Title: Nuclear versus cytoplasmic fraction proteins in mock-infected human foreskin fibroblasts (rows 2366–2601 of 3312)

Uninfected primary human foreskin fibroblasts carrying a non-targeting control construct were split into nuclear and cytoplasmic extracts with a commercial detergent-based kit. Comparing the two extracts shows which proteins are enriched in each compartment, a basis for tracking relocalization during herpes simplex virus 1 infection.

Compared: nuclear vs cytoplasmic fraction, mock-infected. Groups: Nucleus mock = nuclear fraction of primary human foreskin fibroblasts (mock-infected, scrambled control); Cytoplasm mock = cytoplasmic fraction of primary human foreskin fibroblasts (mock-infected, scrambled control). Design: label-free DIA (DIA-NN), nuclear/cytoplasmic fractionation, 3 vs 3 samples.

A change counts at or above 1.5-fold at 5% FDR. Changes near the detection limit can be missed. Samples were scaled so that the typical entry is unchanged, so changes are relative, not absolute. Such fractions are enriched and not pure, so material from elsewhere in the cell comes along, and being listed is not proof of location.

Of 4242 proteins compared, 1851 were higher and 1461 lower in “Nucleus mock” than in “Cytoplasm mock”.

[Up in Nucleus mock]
FAM3A (Protein FAM3A) [P98173]: 2.9-fold; SPTAN1 (Spectrin alpha chain, non-erythrocytic 1) [Q13813]: 2.9-fold; PSMD12 (26S proteasome non-ATPase regulatory subunit 12) [O00232]: 2.9-fold; TMEM11 (Transmembrane protein 11, mitochondrial) [P17152]: 2.9-fold; PIK3C2A (Phosphatidylinositol 4-phosphate 3-kinase C2 domain-containing subunit alpha) [O00443]: 2.9-fold; ARPC3 (Actin-related protein 2/3 complex subunit 3) [O15145]: 2.9-fold; NCOR2 (Nuclear receptor corepressor 2) [Q9Y618]: 2.9-fold; SLC35C1 (GDP-fucose transporter 1) [Q96A29]: 2.9-fold; ARPC2 (Actin-related protein 2/3 complex subunit 2) [O15144]: 2.9-fold; TNC (Tenascin) [P24821]: 2.9-fold; DDX42 (ATP-dependent RNA helicase DDX42) [Q86XP3]: 2.9-fold; SYNPO2 (Synaptopodin-2) [Q9UMS6]: 2.9-fold; MIOS (GATOR2 complex protein MIOS) [Q9NXC5]: 2.9-fold; XRN2 (5'-3' exoribonuclease 2) [Q9H0D6]: 2.9-fold; DST (Dystonin) [Q03001]: 2.9-fold; PEX13 (Peroxisomal membrane protein PEX13) [Q92968]: 2.9-fold; TMEM168 (Transmembrane protein 168) [Q9H0V1]: 2.9-fold; CLTCL1/CLTC (Clathrin heavy chain 2) [P53675]: 2.8-fold.
CLTC (Clathrin heavy chain 1) [Q00610]: 2.8-fold; RING1 (E3 ubiquitin-protein ligase RING1) [Q06587]: 2.8-fold; RFC5 (Replication factor C subunit 5) [P40937]: 2.8-fold; PEX3 (Peroxisomal biogenesis factor 3) [P56589]: 2.8-fold; HNRNPA2B1 (Heterogeneous nuclear ribonucleoproteins A2/B1) [P22626]: 2.8-fold; RPP25L (Ribonuclease P protein subunit p25-like protein) [Q8N5L8]: 2.8-fold; POTEKP (Putative beta-actin-like protein 3) [Q9BYX7]: 2.8-fold; CUX1 (Homeobox protein cut-like 1) [P39880]: 2.8-fold; MARVELD1 (MARVEL domain-containing protein 1) [Q9BSK0]: 2.8-fold; HMGN2 (Non-histone chromosomal protein HMG-17) [P05204]: 2.8-fold; EMC10 (ER membrane protein complex subunit 10) [Q5UCC4]: 2.8-fold; MYO5A (Unconventional myosin-Va) [Q9Y4I1]: 2.8-fold; TOE1 (Target of EGR1 protein 1) [Q96GM8]: 2.8-fold; CAPZB (F-actin-capping protein subunit beta) [P47756]: 2.8-fold; TP53BP2 (Apoptosis-stimulating of p53 protein 2) [Q13625]: 2.8-fold; DENND1A (DENN domain-containing protein 1A) [Q8TEH3]: 2.8-fold; PSMC2 (26S proteasome regulatory subunit 7) [P35998]: 2.8-fold; GBP1 (Guanylate-binding protein 1) [P32455]: 2.8-fold.
ZFP91 (E3 ubiquitin-protein ligase ZFP91) [Q96JP5]: 2.8-fold; MMTAG2 (Multiple myeloma tumor-associated protein 2) [Q9BU76]: 2.8-fold; FRMD6 (FERM domain-containing protein 6) [Q96NE9]: 2.8-fold; HNRNPA0 (Heterogeneous nuclear ribonucleoprotein A0) [Q13151]: 2.7-fold; CCN2 (CCN family member 2) [P29279]: 2.7-fold; ZFTRAF1 (Zinc finger TRAF-type-containing protein 1) [P0DTL6]: 2.7-fold; U2AF2 (Splicing factor U2AF 65 kDa subunit) [P26368]: 2.7-fold; GORAB (RAB6-interacting golgin) [Q5T7V8]: 2.7-fold; IKBKB (Inhibitor of nuclear factor kappa-B kinase subunit beta) [O14920]: 2.7-fold; ITPRID2 (Protein ITPRID2) [P28290]: 2.7-fold; EMILIN1 (EMILIN-1) [Q9Y6C2]: 2.7-fold; CD47 (Leukocyte surface antigen CD47) [Q08722]: 2.7-fold; H1-3 (Histone H1.3) [P16402]: 2.7-fold; PSMD1 (26S proteasome non-ATPase regulatory subunit 1) [Q99460]: 2.7-fold; ATP9A (Probable phospholipid-transporting ATPase IIA) [O75110]: 2.7-fold; CBX1 (Chromobox protein homolog 1) [P83916]: 2.7-fold; PCID2 (PCI domain-containing protein 2) [Q5JVF3]: 2.7-fold; CETN2 (Centrin-2) [P41208]: 2.7-fold.
S1PR2 (Sphingosine 1-phosphate receptor 2) [O95136]: 2.7-fold; WLS (Protein wntless homolog) [Q5T9L3]: 2.7-fold; NAT14 (Probable N-acetyltransferase 14) [Q8WUY8]: 2.7-fold; DECR2 (Peroxisomal 2,4-dienoyl-CoA reductase [(3E)-enoyl-CoA-producing]) [Q9NUI1]: 2.7-fold; COL6A5 (Collagen alpha-5(VI) chain) [A8TX70]: 2.7-fold; ZNF865 (Zinc finger protein 865) [P0CJ78]: 2.7-fold; PSMC6 (26S proteasome regulatory subunit 10B) [P62333]: 2.6-fold; TMOD1 (Tropomodulin-1) [P28289]: 2.6-fold; SRSF3 (Serine/arginine-rich splicing factor 3) [P84103]: 2.6-fold; PSMC4 (26S proteasome regulatory subunit 6B) [P43686]: 2.6-fold; XYLT1 (Xylosyltransferase 1) [Q86Y38]: 2.6-fold; SLC38A10 (Solute carrier family 38 member 10) [Q9HBR0]: 2.6-fold; MTRR (Methionine synthase reductase) [Q9UBK8]: 2.6-fold; DHX16 (Pre-mRNA-splicing factor ATP-dependent RNA helicase DHX16) [O60231]: 2.6-fold; U2AF1 (Splicing factor U2AF 35 kDa subunit) [Q01081]: 2.6-fold; TCTN3 (Tectonic-3) [Q6NUS6]: 2.6-fold; COL6A2 (Collagen alpha-2(VI) chain) [P12110]: 2.6-fold; TMEM63B (Mechanosensitive cation channel TMEM63B) [Q5T3F8]: 2.6-fold.
INO80 (Chromatin-remodeling ATPase INO80) [Q9ULG1]: 2.6-fold; SPECC1L (Cytospin-A) [Q69YQ0]: 2.6-fold; TOMM70 (Mitochondrial import receptor subunit TOM70) [O94826]: 2.6-fold; CSNK1A1 (Casein kinase I isoform alpha) [P48729]: 2.6-fold; SDK1 (Protein sidekick-1) [Q7Z5N4]: 2.6-fold; RNF121 (E3 ubiquitin ligase RNF121) [Q9H920]: 2.6-fold; CAAP1 (Caspase activity and apoptosis inhibitor 1) [Q9H8G2]: 2.6-fold; PSMC1 (26S proteasome regulatory subunit 4) [P62191]: 2.6-fold; SRSF6 (Serine/arginine-rich splicing factor 6) [Q13247]: 2.6-fold; UBE2G2 (Ubiquitin-conjugating enzyme E2 G2) [P60604]: 2.5-fold; CDK12 (Cyclin-dependent kinase 12) [Q9NYV4]: 2.5-fold; EFNB1 (Ephrin-B1) [P98172]: 2.5-fold; PSMD14 (26S proteasome non-ATPase regulatory subunit 14) [O00487]: 2.5-fold; COL6A3 (Collagen alpha-3(VI) chain) [P12111]: 2.5-fold; SRSF5 (Serine/arginine-rich splicing factor 5) [Q13243]: 2.5-fold; PIGN (GPI ethanolamine phosphate transferase 1) [O95427]: 2.5-fold; PPIL3 (Peptidyl-prolyl cis-trans isomerase-like 3) [Q9H2H8]: 2.5-fold; PSMC3 (26S proteasome regulatory subunit 6A) [P17980]: 2.5-fold.
PSMD11 (26S proteasome non-ATPase regulatory subunit 11) [O00231]: 2.5-fold; HSPG2 (Basement membrane-specific heparan sulfate proteoglycan core protein) [P98160]: 2.5-fold; MIB1 (E3 ubiquitin-protein ligase MIB1) [Q86YT6]: 2.5-fold; WFS1 (Wolframin) [O76024]: 2.5-fold; LETMD1 (LETM1 domain-containing protein 1) [Q6P1Q0]: 2.5-fold; SPTBN2/SPTBN1 (Spectrin beta chain, non-erythrocytic 2) [O15020]: 2.5-fold; HNRNPA3 (Heterogeneous nuclear ribonucleoprotein A3) [P51991]: 2.5-fold; MICU1 (Calcium uptake protein 1, mitochondrial) [Q9BPX6]: 2.5-fold; NFRKB (Nuclear factor related to kappa-B-binding protein) [Q6P4R8]: 2.5-fold; CTDNEP1 (CTD nuclear envelope phosphatase 1) [O95476]: 2.5-fold; UBAC2 (Ubiquitin-associated domain-containing protein 2) [Q8NBM4]: 2.5-fold; EMC8 (ER membrane protein complex subunit 8) [O43402]: 2.4-fold; ARL14EP (ARL14 effector protein) [Q8N8R7]: 2.4-fold; TPM2 (Tropomyosin beta chain) [P07951]: 2.4-fold; ABCC3 (ATP-binding cassette sub-family C member 3) [O15438]: 2.4-fold; NRDE2 (Nuclear exosome regulator NRDE2) [Q9H7Z3]: 2.4-fold; MFSD5 (Molybdate-anion transporter) [Q6N075]: 2.4-fold; CUSTOS (Protein CUSTOS) [Q96C57]: 2.4-fold.
SYNM (Synemin) [O15061]: 2.4-fold; TMEM35A (Novel acetylcholine receptor chaperone) [Q53FP2]: 2.4-fold; PGAP4 (GPI-N-acetylgalactosamine transferase PGAP4) [Q9BRR3]: 2.4-fold; WRNIP1 (ATPase WRNIP1) [Q96S55]: 2.4-fold; PARD3B (Partitioning defective 3 homolog B) [Q8TEW8]: 2.4-fold; POLE (DNA polymerase epsilon catalytic subunit A) [Q07864]: 2.4-fold; CTBP2 (C-terminal-binding protein 2) [P56545]: 2.4-fold; CMTM6 (CKLF-like MARVEL transmembrane domain-containing protein 6) [Q9NX76]: 2.4-fold; TFB1M (Dimethyladenosine transferase 1, mitochondrial) [Q8WVM0]: 2.4-fold; MBNL1 (Muscleblind-like protein 1) [Q9NR56]: 2.4-fold.

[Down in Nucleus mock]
PDLIM7 (PDZ and LIM domain protein 7) [Q9NR12]: 2.7-fold; FNDC3B (Fibronectin type III domain-containing protein 3B) [Q53EP0]: 2.7-fold; JUNB (Transcription factor JunB) [P17275]: 2.7-fold; DDX1 (ATP-dependent RNA helicase DDX1) [Q92499]: 2.7-fold; DARS2 (Aspartate--tRNA ligase, mitochondrial) [Q6PI48]: 2.7-fold; PDE12 (2',5'-phosphodiesterase 12) [Q6L8Q7]: 2.7-fold; CCDC124 (Coiled-coil domain-containing protein 124) [Q96CT7]: 2.7-fold; MRPL37 (Large ribosomal subunit protein mL37) [Q9BZE1]: 2.7-fold; HSPD1 (60 kDa heat shock protein, mitochondrial) [P10809]: 2.7-fold; TOR1B (Torsin-1B) [O14657]: 2.7-fold; FCHSD1 (F-BAR and double SH3 domains protein 1) [Q86WN1]: 2.7-fold; MRPL40 (Large ribosomal subunit protein mL40) [Q9NQ50]: 2.7-fold; P3H4 (Endoplasmic reticulum protein SC65) [Q92791]: 2.7-fold; NSUN2 (RNA cytosine C(5)-methyltransferase NSUN2) [Q08J23]: 2.7-fold; ABCF2 (ATP-binding cassette sub-family F member 2) [Q9UG63]: 2.7-fold; HMGCS1 (Hydroxymethylglutaryl-CoA synthase, cytoplasmic) [Q01581]: 2.7-fold; UBL4A (Ubiquitin-like protein 4A) [P11441]: 2.7-fold; PLOD1 (Procollagen-lysine,2-oxoglutarate 5-dioxygenase 1) [Q02809]: 2.7-fold; PELO (Protein pelota homolog) [Q9BRX2]: 2.7-fold; DCTN4 (Dynactin subunit 4) [Q9UJW0]: 2.7-fold; MAP2K2 (Dual specificity mitogen-activated protein kinase kinase 2) [P36507]: 2.6-fold; DYNLT1 (Dynein light chain Tctex-type 1) [P63172]: 2.6-fold; CCDC51 (Mitochondrial potassium channel) [Q96ER9]: 2.6-fold; PLCB3 (1-phosphatidylinositol 4,5-bisphosphate phosphodiesterase beta-3) [Q01970]: 2.6-fold; RAB18 (Ras-related protein Rab-18) [Q9NP72]: 2.6-fold; ERLEC1 (Endoplasmic reticulum lectin 1) [Q96DZ1]: 2.6-fold; SELENOI (Ethanolaminephosphotransferase 1) [Q9C0D9]: 2.6-fold.
CREB1 (Cyclic AMP-responsive element-binding protein 1) [P16220]: 2.6-fold; EXOC7 (Exocyst complex component 7) [Q9UPT5]: 2.6-fold; MRPL1 (Large ribosomal subunit protein uL1m) [Q9BYD6]: 2.6-fold; CCT5 (T-complex protein 1 subunit epsilon) [P48643]: 2.6-fold; RAB8B (Ras-related protein Rab-8B) [Q92930]: 2.6-fold; NPLOC4 (Nuclear protein localization protein 4 homolog) [Q8TAT6]: 2.6-fold; SUMF1 (Formylglycine-generating enzyme) [Q8NBK3]: 2.6-fold; DHCR24 (Delta(24)-sterol reductase) [Q15392]: 2.6-fold; TRIO (Triple functional domain protein) [O75962]: 2.6-fold; NUMBL (Numb-like protein) [Q9Y6R0]: 2.6-fold; FAM162A (Protein FAM162A) [Q96A26]: 2.6-fold; RPS21 (Small ribosomal subunit protein eS21) [P63220]: 2.6-fold; MARS1 (Methionine--tRNA ligase, cytoplasmic) [P56192]: 2.6-fold; NUCB1 (Nucleobindin-1) [Q02818]: 2.6-fold; UBAP2L (Ubiquitin-associated protein 2-like) [Q14157]: 2.6-fold; CAMK2G (Calcium/calmodulin-dependent protein kinase type II subunit gamma) [Q13555]: 2.6-fold; SNX8 (Sorting nexin-8) [Q9Y5X2]: 2.6-fold; NOA1 (Nitric oxide-associated protein 1) [Q8NC60]: 2.6-fold; PDP1 ([Pyruvate dehydrogenase [acetyl-transferring]]-phosphatase 1, mitochondrial) [Q9P0J1]: 2.6-fold; RAB23 (Ras-related protein Rab-23) [Q9ULC3]: 2.6-fold; SNX17 (Sorting nexin-17) [Q15036]: 2.6-fold; UBASH3B (Ubiquitin-associated and SH3 domain-containing protein B) [Q8TF42]: 2.6-fold; IARS1 (Isoleucine--tRNA ligase, cytoplasmic) [P41252]: 2.6-fold; SPATS2 (Spermatogenesis-associated serine-rich protein 2) [Q86XZ4]: 2.6-fold; DDAH1 (N(G),N(G)-dimethylarginine dimethylaminohydrolase 1) [O94760]: 2.6-fold; KLC4 (Kinesin light chain 4) [Q9NSK0]: 2.6-fold; PLOD3 (Multifunctional procollagen lysine hydroxylase and glycosyltransferase LH3) [O60568]: 2.6-fold.
SLC44A1 (Choline transporter-like protein 1) [Q8WWI5]: 2.6-fold; NAPG (Gamma-soluble NSF attachment protein) [Q99747]: 2.6-fold; RAB6A (Ras-related protein Rab-6A) [P20340]: 2.6-fold; XPO7 (Exportin-7) [Q9UIA9]: 2.5-fold; TXNL1 (Thioredoxin-like protein 1) [O43396]: 2.5-fold; ACP2 (Lysosomal acid phosphatase) [P11117]: 2.5-fold; CHMP4B (Charged multivesicular body protein 4b) [Q9H444]: 2.5-fold; MARCHF5 (E3 ubiquitin-protein ligase MARCHF5) [Q9NX47]: 2.5-fold; TNS3 (Tensin-3) [Q68CZ2]: 2.5-fold; PEF1 (Peflin) [Q9UBV8]: 2.5-fold; LUC7L3 (Luc7-like protein 3) [O95232]: 2.5-fold; NIBAN1 (Protein Niban 1) [Q9BZQ8]: 2.5-fold; RAB34 (Ras-related protein Rab-34) [Q9BZG1]: 2.5-fold; CARS2 (Probable cysteine--tRNA ligase, mitochondrial) [Q9HA77]: 2.5-fold; CLIP1 (CAP-Gly domain-containing linker protein 1) [P30622]: 2.5-fold; HM13 (Signal peptide peptidase) [Q8TCT9]: 2.5-fold; PYCR3 (Pyrroline-5-carboxylate reductase 3) [Q53H96]: 2.5-fold; MRPL3 (Large ribosomal subunit protein uL3m) [P09001]: 2.5-fold; NT5DC2 (5'-nucleotidase domain-containing protein 2) [Q9H857]: 2.5-fold; CPAP (Centrosomal P4.1-associated protein) [Q9HC77]: 2.5-fold; FADS2 (Acyl-CoA 6-desaturase) [O95864]: 2.5-fold; AIFM1 (Apoptosis-inducing factor 1, mitochondrial) [O95831]: 2.5-fold; EIF4B (Eukaryotic translation initiation factor 4B) [P23588]: 2.5-fold; NDUFAF2 (NADH dehydrogenase [ubiquinone] 1 alpha subcomplex assembly factor 2) [Q8N183]: 2.5-fold; EPG5 (Ectopic P granules protein 5 homolog) [Q9HCE0]: 2.5-fold; DCTN5 (Dynactin subunit 5) [Q9BTE1]: 2.5-fold; FOXK1 (Forkhead box protein K1) [P85037]: 2.5-fold.
PRMT5 (Protein arginine N-methyltransferase 5) [O14744]: 2.5-fold; TRMT10C (tRNA methyltransferase 10 homolog C) [Q7L0Y3]: 2.5-fold; EHD2 (EH domain-containing protein 2) [Q9NZN4]: 2.5-fold; SLC25A40 (Mitochondrial glutathione transporter SLC25A40) [Q8TBP6]: 2.5-fold; CPT1A (Carnitine O-palmitoyltransferase 1, liver isoform) [P50416]: 2.4-fold; NCKAP1 (Nck-associated protein 1) [Q9Y2A7]: 2.4-fold; ITCH (E3 ubiquitin-protein ligase Itchy homolog) [Q96J02]: 2.4-fold; GGCT (Gamma-glutamylcyclotransferase) [O75223]: 2.4-fold; BAD (Bcl2-associated agonist of cell death) [Q92934]: 2.4-fold; TWF2 (Twinfilin-2) [Q6IBS0]: 2.4-fold; RAB3B (Ras-related protein Rab-3B) [P20337]: 2.4-fold; PRPSAP1 (Phosphoribosyl pyrophosphate synthase-associated protein 1) [Q14558]: 2.4-fold; SFXN1 (Sideroflexin-1) [Q9H9B4]: 2.4-fold; OCRL (Inositol polyphosphate 5-phosphatase OCRL) [Q01968]: 2.4-fold; DEK (Protein DEK) [P35659]: 2.4-fold; NRAS/HRAS (GTPase NRas) [P01111]: 2.4-fold; RCN2 (Reticulocalbin-2) [Q14257]: 2.4-fold; PIK3R4 (Phosphoinositide 3-kinase regulatory subunit 4) [Q99570]: 2.4-fold; NAPA (Alpha-soluble NSF attachment protein) [P54920]: 2.4-fold; RAB31 (Ras-related protein Rab-31) [Q13636]: 2.4-fold; MRPL23 (Large ribosomal subunit protein uL23m) [Q16540]: 2.4-fold; ADAM10 (Disintegrin and metalloproteinase domain-containing protein 10) [O14672]: 2.4-fold; EIF2S3 (Eukaryotic translation initiation factor 2 subunit 3) [P41091]: 2.4-fold; ABHD12 (Lysophosphatidylserine lipase ABHD12) [Q8N2K0]: 2.4-fold; C1orf198 (Uncharacterized protein C1orf198) [Q9H425]: 2.4-fold; DSTN (Destrin) [P60981]: 2.4-fold; RPS20 (Small ribosomal subunit protein uS10) [P60866]: 2.4-fold.
YIF1B (Protein YIF1B) [Q5BJH7]: 2.4-fold; DNAJB1 (DnaJ homolog subfamily B member 1) [P25685]: 2.4-fold; UGGT1 (UDP-glucose:glycoprotein glucosyltransferase 1) [Q9NYU2]: 2.4-fold; ERI3 (ERI1 exoribonuclease 3) [O43414]: 2.4-fold; KARS1 (Lysine--tRNA ligase) [Q15046]: 2.4-fold; ADCY9 (Adenylate cyclase type 9) [O60503]: 2.4-fold; ASAH1 (Acid ceramidase) [Q13510]: 2.4-fold; STT3A (Dolichyl-diphosphooligosaccharide--protein glycosyltransferase subunit STT3A) [P46977]: 2.4-fold; TMT1A (Thiol S-methyltransferase TMT1A) [Q9H8H3]: 2.4-fold; TFRC (Transferrin receptor protein 1) [P02786]: 2.4-fold.